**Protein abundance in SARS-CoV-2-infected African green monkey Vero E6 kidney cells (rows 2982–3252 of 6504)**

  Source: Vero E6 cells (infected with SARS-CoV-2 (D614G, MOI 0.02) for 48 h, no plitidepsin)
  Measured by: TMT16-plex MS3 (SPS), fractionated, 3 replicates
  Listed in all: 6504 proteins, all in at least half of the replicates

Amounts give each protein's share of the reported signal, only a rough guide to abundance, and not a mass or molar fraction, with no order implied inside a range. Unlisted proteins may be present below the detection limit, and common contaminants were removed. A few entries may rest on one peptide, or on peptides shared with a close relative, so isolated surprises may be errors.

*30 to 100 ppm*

| Gene name | Matched species |
| --- | --- |
| ABCC5 | Homo sapiens |
| ACAD10 | Homo sapiens |
| ACAT1 | Homo sapiens |
| ACOT11 | Homo sapiens |
| ACSM3 | Homo sapiens |
| ADO | Homo sapiens |
| ADPGK | Homo sapiens |
| AFTPH | Homo sapiens |
| AGAP3 | Homo sapiens |
| AK1 | Homo sapiens |
| AKR1C2 | Homo sapiens |
| ALG5 | Homo sapiens |
| ANKS1A | Homo sapiens |
| APAF1 | Homo sapiens |
| APPL2 | Homo sapiens |
| ARFGAP2 | Homo sapiens |
| ARFGEF3 | Homo sapiens |
| ARHGAP12 | Macaca fascicularis |
| ARHGEF12 | Homo sapiens |
| ARID4B | Homo sapiens |
| ARL8B | Homo sapiens |
| ARMC10 | Homo sapiens |
| ARMH3 | Homo sapiens |
| ARPP19 | Homo sapiens |
| ATP2C1 | Pongo abelii |
| AXL | Homo sapiens |
| B2M | Chlorocebus sabaeus |
| BASP1 | Homo sapiens |
| BAX | Homo sapiens |
| BLTP2 | Homo sapiens |
| BYSL | Homo sapiens |
| C11orf68 | Homo sapiens |
| CASP7 | Homo sapiens |
| CCNH | Homo sapiens |
| CCNT2 | Homo sapiens |
| CD276 | Homo sapiens |
| CDC42BPA | Homo sapiens |
| CDK7 | Homo sapiens |
| CHEK1 | Homo sapiens |
| CLCC1 | Homo sapiens |
| CLEC16A | Homo sapiens |
| CNOT11 | Homo sapiens |
| COMMD3 | Homo sapiens |
| COMMD8 | Homo sapiens |
| COPE | Homo sapiens |
| COX16 | Homo sapiens |
| COX6B1 | Macaca fascicularis |
| CPNE2 | Homo sapiens |
| CPNE8 | Homo sapiens |
| CREB1 | Homo sapiens |
| CSTF1 | Homo sapiens |
| CTSC | Macaca fascicularis |
| DAB2 | Homo sapiens |
| DCTN6 | Homo sapiens |
| DENND10 | Homo sapiens |
| DHX40 | Homo sapiens |
| DMXL1 | Homo sapiens |
| DNAJC17 | Homo sapiens |
| DOP1B | Homo sapiens |
| DRAP1 | Homo sapiens |
| DTNB | Homo sapiens |
| ECI1 | Homo sapiens |
| EIF2B4 | Homo sapiens |
| EIPR1 | Pongo abelii |
| EMC3 | Homo sapiens |
| ENG | Homo sapiens |
| EP300 | Homo sapiens |
| EPHX1 | Homo sapiens |
| ERCC5 | Homo sapiens |
| ERCC6 | Homo sapiens |
| EXOSC3 | Homo sapiens |
| EXOSC5 | Homo sapiens |
| FBXO22 | Homo sapiens |
| GAPDH | Pongo abelii |
| GET4 | Homo sapiens |
| GGCT | Homo sapiens |
| GLA | Homo sapiens |
| GNG5 | Homo sapiens |
| GNPDA2 | Homo sapiens |
| GSK3B | Homo sapiens |
| GTF2H4 | Homo sapiens |
| HARS2 | Pongo abelii |
| HAUS2 | Homo sapiens |
| HELZ2 | Homo sapiens |
| HMGCS1 | Homo sapiens |
| HMMR | Homo sapiens |
| INTS4 | Homo sapiens |
| INTS6 | Homo sapiens |
| INTS8 | Homo sapiens |
| INTS9 | Homo sapiens |
| IRAK4 | Homo sapiens |
| IRF2BP1 | Homo sapiens |
| ITCH | Homo sapiens |
| KIF16B | Homo sapiens |
| KIF20B | Homo sapiens |
| KLC4 | Homo sapiens |
| KMT2A | Homo sapiens |
| KPNA1 | Homo sapiens |
| KPNA4 | Homo sapiens |
| L2HGDH | Homo sapiens |
| LAMTOR1 | Homo sapiens |
| LAMTOR5 | Homo sapiens |
| LANCL1 | Homo sapiens |
| LARP4 | Homo sapiens |
| LAS1L | Homo sapiens |
| LDAH | Homo sapiens |
| LRCH3 | Homo sapiens |
| LRSAM1 | Homo sapiens |
| MAN1B1 | Homo sapiens |
| MAPK14 | Homo sapiens |
| MAPK9 | Homo sapiens |
| MAPKAPK3 | Homo sapiens |
| MBD1 | Homo sapiens |
| MBNL1 | Homo sapiens |
| MCCC1 | Homo sapiens |
| ME1 | Homo sapiens |
| MED16 | Homo sapiens |
| MIF4GD | Homo sapiens |
| MKRN2 | Homo sapiens |
| MNAT1 | Homo sapiens |
| MPP7 | Homo sapiens |
| MRM1 | Homo sapiens |
| MRPL3 | Homo sapiens |
| MRPS15 | Homo sapiens |
| MRPS30 | Homo sapiens |
| MRTFB | Homo sapiens |
| MRTO4 | Homo sapiens |
| MTMR9 | Homo sapiens |
| MVK | Homo sapiens |
| MYO9A | Homo sapiens |
| N4BP1 | Homo sapiens |
| NAGLU | Homo sapiens |
| NCK1 | Homo sapiens |
| NCOA5 | Homo sapiens |
| NDUFA2 | Macaca fascicularis |
| NDUFS7 | Gorilla gorilla |
| NEK1 | Homo sapiens |
| NF2 | Homo sapiens |
| NFXL1 | Homo sapiens |
| NIF3L1 | Homo sapiens |
| NLRX1 | Homo sapiens |
| NOA1 | Homo sapiens |
| NPTN | Homo sapiens |
| NSD3 | Homo sapiens |
| NUDT16 | Homo sapiens |
| OSBPL8 | Homo sapiens |
| OTUD6B | Homo sapiens |
| OTUD7B | Homo sapiens |
| PAFAH1B2 | Homo sapiens |
| PBXIP1 | Homo sapiens |
| PCBD1 | Homo sapiens |
| PEX11B | Homo sapiens |
| PEX5 | Homo sapiens |
| PGAP1 | Homo sapiens |
| PHKB | Homo sapiens |
| PHPT1 | Homo sapiens |
| PIP4K2B | Homo sapiens |
| PISD | Homo sapiens |
| PITHD1 | Homo sapiens |
| PITPNM1 | Homo sapiens |
| PKP2 | Homo sapiens |
| PLCD1 | Homo sapiens |
| PLIN2 | Homo sapiens |
| POLG | Homo sapiens |
| POLG2 | Homo sapiens |
| PPAN | Pongo abelii |
| PPFIA3 | Homo sapiens |
| PPP2R5A | Homo sapiens |
| PPP4R1 | Homo sapiens |
| PRIM1 | Homo sapiens |
| PRKACA | Homo sapiens |
| PRMT7 | Homo sapiens |
| PRRC2B | Homo sapiens |
| PRXL2A | Homo sapiens |
| PSMB9 | Homo sapiens |
| PTPRF | Homo sapiens |
| RAB24 | Homo sapiens |
| RAB3D | Homo sapiens |
| RABL3 | Homo sapiens |
| RAI1 | Homo sapiens |
| RALB | Homo sapiens |
| RALGAPA1 | Homo sapiens |
| RALGAPB | Homo sapiens |
| RANBP2 | Homo sapiens |
| RBM15B | Homo sapiens |
| RCL1 | Homo sapiens |
| RELA | Homo sapiens |
| RGS10 | Homo sapiens |
| RGS3 | Homo sapiens |
| RINT1 | Homo sapiens |
| RIOK3 | Homo sapiens |
| RIPK1 | Homo sapiens |
| RMC1 | Homo sapiens |
| RNF214 | Homo sapiens |
| RPA2 | Homo sapiens |
| RPE | Homo sapiens |
| RPLP2 | Homo sapiens |
| RPS27A | Homo sapiens |
| RPS27L | Homo sapiens |
| RRAGA | Homo sapiens |
| RUFY3 | Homo sapiens |
| S100A11 | Homo sapiens |
| SAP18 | Homo sapiens |
| SEC61A1 | Homo sapiens |
| SETD7 | Homo sapiens |
| SGSH | Homo sapiens |
| SH3BP4 | Homo sapiens |
| SIRT2 | Macaca fascicularis |
| SLC12A2 | Homo sapiens |
| SMARCAD1 | Homo sapiens |
| SNX4 | Pongo abelii |
| SOD1 | Macaca fuscata |
| SPTBN2 | Homo sapiens |
| SRSF2 | Homo sapiens |
| SSH3 | Homo sapiens |
| STAM2 | Homo sapiens |
| STON1 | Homo sapiens |
| STX18 | Homo sapiens |
| SULF2 | Homo sapiens |
| SYNM | Homo sapiens |
| SYNRG | Homo sapiens |
| TACC2 | Homo sapiens |
| TACSTD1 | Macaca mulatta |
| TAOK3 | Homo sapiens |
| TBC1D13 | Homo sapiens |
| TBC1D23 | Homo sapiens |
| TBC1D25 | Homo sapiens |
| TBCD | Homo sapiens |
| TBCK | Homo sapiens |
| TELO2 | Homo sapiens |
| TEP1 | Homo sapiens |
| TERF2 | Homo sapiens |
| TFB1M | Macaca fascicularis |
| THUMPD3 | Homo sapiens |
| TMA16 | Homo sapiens |
| TMCC1 | Homo sapiens |
| TMEM68 | Homo sapiens |
| TMT1B | Homo sapiens |
| TNPO2 | Homo sapiens |
| TPRN | Homo sapiens |
| TRAPPC3 | Homo sapiens |
| TRAPPC4 | Homo sapiens |
| TRIM24 | Homo sapiens |
| TRIM33 | Homo sapiens |
| TRIM4 | Homo sapiens |
| TRNT1 | Homo sapiens |
| TSC2 | Homo sapiens |
| TSNAX | Homo sapiens |
| TTC21B | Homo sapiens |
| TTC5 | Homo sapiens |
| TUBB4A | Homo sapiens |
| TUT4 | Homo sapiens |
| UBQLN2 | Homo sapiens |
| UFSP2 | Homo sapiens |
| UNC119B | Homo sapiens |
| UQCC2 | Homo sapiens |
| URB2 | Homo sapiens |
| USP36 | Homo sapiens |
| UTP3 | Homo sapiens |
| UVRAG | Homo sapiens |
| VAMP3 | Homo sapiens |
| VMA12 | Pongo abelii |
| VPS50 | Homo sapiens |
| VTI1A | Homo sapiens |
| WASF2 | Homo sapiens |
| WDR45 | Homo sapiens |
| WDR45B | Homo sapiens |
| XPC | Homo sapiens |
| ZDHHC5 | Homo sapiens |
| ZNF787 | Homo sapiens |
| ZNF830 | Homo sapiens |